Title: phyh, phytanoyl-CoA 2-hydroxylase, Danio rerio

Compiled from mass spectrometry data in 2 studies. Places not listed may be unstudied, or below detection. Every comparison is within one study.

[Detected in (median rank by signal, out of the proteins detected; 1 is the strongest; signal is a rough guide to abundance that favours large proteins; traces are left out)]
- liver  rank 1200 of 5200 (1 study)
- ventricle  rank 2500 of 5000 (1 study)
- atrium  rank 2600 of 5300 (1 study)